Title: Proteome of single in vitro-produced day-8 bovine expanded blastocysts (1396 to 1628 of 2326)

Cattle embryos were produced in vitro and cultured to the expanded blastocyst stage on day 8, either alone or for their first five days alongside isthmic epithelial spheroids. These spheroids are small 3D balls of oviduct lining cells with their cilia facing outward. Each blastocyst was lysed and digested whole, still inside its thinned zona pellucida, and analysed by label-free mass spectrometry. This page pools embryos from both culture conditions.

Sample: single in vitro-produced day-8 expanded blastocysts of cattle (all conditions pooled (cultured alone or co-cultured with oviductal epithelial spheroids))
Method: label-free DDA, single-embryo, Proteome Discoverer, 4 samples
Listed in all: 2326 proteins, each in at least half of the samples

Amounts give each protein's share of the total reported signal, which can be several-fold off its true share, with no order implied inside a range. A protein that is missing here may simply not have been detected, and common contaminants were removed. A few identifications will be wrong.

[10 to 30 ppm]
gene_name,protein
A0AAF6YRD4,NADH dehydrogenase [ubiquinone] 1 alpha subcomplex subunit 3
A0AAF6Z8P4,Synaptosomal-associated protein 29
ABCD3,submitted name: ATP binding cassette subfamily D member 3
ACADS,"Short-chain specific acyl-CoA dehydrogenase, mitochondrial"
ACOT8,Acyl-coenzyme A thioesterase 8
ACSL5,Long-chain-fatty-acid--CoA ligase
ACSS1,Acetyl-coenzyme A synthetase
ADK,Adenosine kinase
AGK,"Acylglycerol kinase, mitochondrial"
AGPS,Alkylglycerone-phosphate synthase
ALDH1A1,Aldehyde dehydrogenase 1A1
AP1M2,AP-1 complex subunit mu-2
ARMC1,Armadillo repeat-containing protein 1
ARMC10,submitted name: Armadillo repeat containing 10
ARPC3,Actin-related protein 2/3 complex subunit 3
ATP2B1,Calcium-transporting ATPase
AUP1,Lipid droplet-regulating VLDL assembly factor AUP1
BAG6,Large proline-rich protein BAG6
BAIAP2L1,BAR/IMD domain-containing adapter protein 2-like 1
BCLAF1,submitted name: BCL2 associated transcription factor 1
BCS1L,Mitochondrial chaperone BCS1
BMP15,submitted name: Bone morphotic protein 15
BYSL,Bystin
C15H11orf58,Small acidic protein
CAMK2D,calcium/calmodulin-dependent protein kinase
CARS2,cysteine--tRNA ligase
CDIPT,CDP-diacylglycerol--inositol 3-phosphatidyltransferase
CDK9,Cyclin-dependent kinase 9
CERT1,Ceramide transfer protein
CHD4,Chromodomain-helicase-DNA-binding protein 4
CHERP,Calcium homeostasis endoplasmic reticulum protein
CHP1,Calcineurin B homologous protein 1
CLPTM1,Putative lipid scramblase CLPTM1
CORO6,Coronin
CRAT,Carnitine O-acetyltransferase
CRK,Adapter molecule crk
CSNK2A2,Casein kinase II subunit alpha
CSRP1,Cysteine and glycine-rich protein 1
CSTF2,submitted name: Cleavage stimulation factor subunit 2
CTSB,submitted name: Cathepsin B
CTSC,submitted name: Cathepsin C
CUL1,Cullin-1
CUL2,Cullin-2
CYFIP1,Cytoplasmic FMR1-interacting protein
DCTN1,Dynactin subunit 1
DDX23,Probable ATP-dependent RNA helicase DDX23
DIAPH1,Protein diaphanous homolog 1
DKC1,H/ACA ribonucleoprotein complex subunit DKC1
DNAJC19,Mitochondrial import inner membrane translocase subunit TIM14
DPEP1,Dipeptidase
DPYSL3,submitted name: DPYSL3 protein
DTD1,D-aminoacyl-tRNA deacylase 1
EBP,submitted name: EBP cholestenol delta-isomerase
EIF6,Eukaryotic translation initiation factor 6
EMC2,ER membrane protein complex subunit 2
EPB41L2,Protein 4.1
EPS15L1,Epidermal growth factor receptor substrate 15-like 1
ERGIC1,Endoplasmic reticulum-Golgi intermediate compartment protein
ERLIN1,Erlin
ETFDH,"Electron transfer flavoprotein-ubiquinone oxidoreductase, mitochondrial"
FADS1,Acyl-CoA (8-3)-desaturase
FAHD2A,submitted name: Fumarylacetoacetate hydrolase domain containing 2A
FAM98B,submitted name: Family with sequence similarity 98 member B
FDXR,"NADPH:adrenodoxin oxidoreductase, mitochondrial"
FEN1,Flap endonuclease 1
FKBP15,peptidylprolyl isomerase
FKBP2,peptidylprolyl isomerase
G3BP2,Ras GTPase-activating protein-binding protein 2
GCN1,Stalled ribosome sensor GCN1
GDE1,submitted name: Glycerophosphodiester phosphodiesterase 1
GET3,ATPase GET3
GLDC,Glycine cleavage system P protein
GLG1,Golgi apparatus protein 1
GLYR1,Cytokine-like nuclear factor N-PAC
GNA13,submitted name: G protein subunit alpha 13
GNAS,Guanine nucleotide-binding protein G(s) subunit alpha
GPLD1,Phosphatidylinositol-glycan-specific phospholipase D
GPX1,Glutathione peroxidase 1
GPX4,Phospholipid hydroperoxide glutathione peroxidase
GRB2,Growth factor receptor-bound protein 2
GTF2I,General transcription factor II-I
GUK1,Guanylate kinase
HACD3,Very-long-chain (3R)-3-hydroxyacyl-CoA dehydratase
HAT1,Histone acetyltransferase type B catalytic subunit
HDGF,submitted name: Heparin binding growth factor
HEBP1,Heme-binding protein 1
HGS,Hepatocyte growth factor-regulated tyrosine kinase substrate
HTATIP2,Protein HTATIP2
IMPA1,Inositol-1-monophosphatase
INHA,Inhibin alpha chain
KDELR2,ER lumen protein-retaining receptor
KIF11,Kinesin-like protein KIF11
KPNA4,Importin subunit alpha
LAD1,submitted name: Ladinin 1
LAMTOR2,Ragulator complex protein LAMTOR2
LIN28A,Protein lin-28 homolog A
LIPT2,"Octanoyl-[acyl-carrier-protein]:protein N-octanoyltransferase LIPT2, mitochondrial"
LLGL1,submitted name: Lethal giant larvae homolog 1 (Drosophila)
LLGL2,LLGL scribble cell polarity complex component 2
LOC327709,Glutathione S-transferase
LOC780876,Hypothetical LOC780876
LOC787905,Galectin
LPP,submitted name: LIM domain containing preferred translocation partner in lipoma
LYAR,Cell growth-regulating nucleolar protein
MAT2B,Methionine adenosyltransferase 2 subunit beta
ME2,Malic enzyme
METAP2,Methionine aminopeptidase 2
METTL13,eEF1A lysine and N-terminal methyltransferase
MIA3,Transport and Golgi organization protein 1 homolog
MRPL1,Large ribosomal subunit protein uL1m
MRPL11,Large ribosomal subunit protein uL11m
MRPL45,Large ribosomal subunit protein mL45
MRPL46,Large ribosomal subunit protein mL46
MRPS22,submitted name: Mitochondrial ribosomal protein S22
MSMO1,submitted name: SC4MOL protein
MTA3,Metastasis-associated protein MTA3
MTX2,Metaxin-2
MYDGF,Myeloid-derived growth factor
MYLK,"Myosin light chain kinase, smooth muscle"
NAP1L4,submitted name: Nucleosome assembly protein 1 like 4
NDUFA8,NADH dehydrogenase [ubiquinone] 1 alpha subcomplex subunit 8
NDUFAF3,NADH dehydrogenase [ubiquinone] 1 alpha subcomplex assembly factor 3
NDUFB5,"NADH dehydrogenase [ubiquinone] 1 beta subcomplex subunit 5, mitochondrial"
NDUFB7,NADH dehydrogenase [ubiquinone] 1 beta subcomplex subunit 7
NDUFB8,"NADH dehydrogenase [ubiquinone] 1 beta subcomplex subunit 8, mitochondrial"
NDUFB9,NADH dehydrogenase [ubiquinone] 1 beta subcomplex subunit 9
NDUFS5,NADH dehydrogenase [ubiquinone] iron-sulfur protein 5
NDUFS8,"NADH dehydrogenase [ubiquinone] iron-sulfur protein 8, mitochondrial"
NDUFV2,"NADH dehydrogenase [ubiquinone] flavoprotein 2, mitochondrial"
NEDD4L,E3 ubiquitin-protein ligase
NIP7,submitted name: Nucleolar pre-rRNA processing protein NIP7
NOL11,submitted name: Nucleolar protein 11
NPNT,Nephronectin
NSDHL,"Sterol-4-alpha-carboxylate 3-dehydrogenase, decarboxylating"
NUCB1,Nucleobindin-1
NUMA1,submitted name: Nuclear mitotic apparatus protein 1
NUP133,Nuclear pore complex protein Nup133
NUP153,Nuclear pore complex protein Nup153
NUP50,Nuclear pore complex protein Nup50
NUP54,54 kDa nucleoporin
NUP85,Nuclear pore complex protein Nup85
OSBP,Oxysterol-binding protein
OSGEP,tRNA N6-adenosine threonylcarbamoyltransferase
P4HA1,Prolyl 4-hydroxylase subunit alpha-1
PAF1,RNA polymerase II-associated factor 1 homolog
PAM16,Mitochondria-associated granulocyte macrophage CSF-signaling molecule
PCNP,submitted name: PEST proteolytic signal containing nuclear protein
PDCD5,Programmed cell death protein 5
PDLIM5,submitted name: PDZ and LIM domain 5
PDLIM7,PDZ and LIM domain protein 7
PDS5A,submitted name: PDS5 cohesin associated factor A
PDS5B,submitted name: PDS5 cohesin associated factor B
PGP,Glycerol-3-phosphate phosphatase
PIP4K2C,Phosphatidylinositol 5-phosphate 4-kinase type-2 gamma
PLBD2,Phospholipase B-like
POLR1C,DNA-directed RNA polymerases I and III subunit RPAC1
POLR2B,DNA-directed RNA polymerase II subunit RPB2
PPP2R5D,submitted name: PPP2R5D protein
PPT1,Palmitoyl-protein thioesterase 1
PRKACB,cAMP-dependent protein kinase
PRKCI,Protein kinase C
PSIP1,PC4 and SFRS1-interacting protein
PSMA5,Proteasome subunit alpha type-5
PSMD10,26S proteasome non-ATPase regulatory subunit 10
PSMD5,26S proteasome non-ATPase regulatory subunit 5
PTPA,Serine/threonine-protein phosphatase 2A activator
PTPN1,Tyrosine-protein phosphatase non-receptor type
PYCR3,Pyrroline-5-carboxylate reductase
Q32T06,submitted name: Endopin 2C
RAB25,Ras-related protein Rab-25
RAB35,Ras-related protein Rab-35
RAC1,small monomeric GTPase
RACGAP1,Rac GTPase-activating protein 1
RAD21,Double-strand-break repair protein rad21 homolog
RAD50,DNA repair protein RAD50
RBM17,Splicing factor 45
RCN1,Reticulocalbin-1
RHEB,GTP-binding protein Rheb
RIF1,Telomere-associated protein RIF1
RMDN1,Regulator of microtubule dynamics protein 1
RPA2,Replication protein A 32 kDa subunit
RPRD1B,Regulation of nuclear pre-mRNA domain-containing protein
RPS6KA1,Ribosomal protein S6 kinase
RRP9,U3 small nucleolar RNA-interacting protein 2
RTCA,RNA 3'-terminal phosphate cyclase
RYBP,submitted name: RING1 and YY1 binding protein
SCFD1,Sec1 family domain-containing protein 1
SERPING1,submitted name: Serpin family G member 1
SFXN1,Sidoreflexin
SGPL1,Sphingosine-1-phosphate lyase 1
SH3BGRL2,submitted name: SH3 domain binding glutamate rich protein like 2
SH3D21,submitted name: SH3 domain containing 21
SLC25A13,submitted name: Solute carrier family 25 member 13
SLC29A1,submitted name: Solute carrier family 29 member 1
SLK,non-specific serine/threonine protein kinase
SNAP23,submitted name: Synaptosome associated protein 23
SPAG9,C-Jun-amino-terminal kinase-interacting protein 4
SPARC,SPARC
SPTLC1,Serine palmitoyltransferase 1
SQSTM1,Sequestosome-1
SRI,submitted name: Sorcin
SRP54,Signal recognition particle subunit SRP54
STX7,Syntaxin-7
SUB1,Activated RNA polymerase II transcriptional coactivator p15
SUMO1,Ubiquitin-like domain-containing protein
SUZ12,submitted name: SUZ12 polycomb repressive complex 2 subunit
SWAP70,Switch-associated protein 70
SYNGR2,Synaptogyrin-2
TBCB,submitted name: Tubulin folding cofactor B
TBL3,Transducin beta-like protein 3
TCEA1,Transcription elongation factor
TCOF1,submitted name: Treacle ribosome biosis factor 1
TFAP2C,submitted name: Transcription factor AP-2 gamma
TIAL1,Nucleolysin TIAR
TIGAR,"Fructose-2,6-bisphosphatase TIGAR"
TIMM21,Mitochondrial import inner membrane translocase subunit Tim21
TIMM9,Mitochondrial import inner membrane translocase subunit Tim9
TMEM126A,Transmembrane protein 126A
TMEM30A,Cell cycle control protein
TMEM86A,lysoplasmalogenase
TMEM87A,submitted name: Transmembrane protein 87A
TMEM97,Transmembrane protein 97
TOMM6,Mitochondrial import receptor subunit TOM6 homolog
TRMT10C,tRNA methyltransferase 10 homolog C
UBFD1,Ubiquitin domain-containing protein UBFD1
UCHL3,Ubiquitin carboxyl-terminal hydrolase
USP14,Ubiquitin carboxyl-terminal hydrolase
USP15,Ubiquitin carboxyl-terminal hydrolase
VPS4B,Vacuolar protein sorting-associated protein 4B
WDR18,WD repeat-containing protein 18
WDR43,WD repeat-containing protein 43
XRN2,5'-3' exoribonuclease
YTHDF2,YTH domain-containing family protein 2